Arabidopsis thaliana AT2G19270 protein (At2g19270)

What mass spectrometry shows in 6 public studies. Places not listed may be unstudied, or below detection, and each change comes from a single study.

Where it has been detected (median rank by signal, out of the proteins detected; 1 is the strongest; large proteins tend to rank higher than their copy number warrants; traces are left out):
  seedling — no. 3000 of 5800 (1 study)
  whole plant — no. 5500 of 10000 (1 study)

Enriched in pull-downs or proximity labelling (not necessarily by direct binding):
  GBPL3-TurboID-3HA pull-down vs wild-type control pull-down, in streptavidin pull-downs from biotin-treated 7-day-old Arabidopsis thaliana seedlings: quantified only in GBPL3 bait (n=2)
  ACINUS-TurboID vs TurboID-YFP control, in streptavidin pull-downs from 10-day-old Arabidopsis thaliana seedlings: 2.8× (n=3)
  PININ-TurboID vs TurboID-YFP control, in streptavidin pull-downs from 10-day-old Arabidopsis thaliana seedlings: quantified only in PININ-TurboID (n=3)
  SR45-TurboID vs TurboID-YFP control, in streptavidin pull-downs from 10-day-old Arabidopsis thaliana seedlings: 7.5× (n=3)
  histone H2B-TurboID pull-down vs nuclear TurboID-YFP control, in biotin-labelled streptavidin pull-downs from transgenic Arabidopsis thaliana seedlings expressing nuclear TurboID-YFP: 2.9× (n=3)
  ACINUS ΔRSB-TurboID pull-down vs YFP-TurboID control, in streptavidin pull-downs from biotin-treated Arabidopsis thaliana seedlings expressing TurboID fusions: 2.6× (n=3)
  RSB-TurboID pull-down vs YFP-TurboID control, in streptavidin pull-downs from biotin-treated Arabidopsis thaliana seedlings expressing TurboID fusions: 4× (n=3)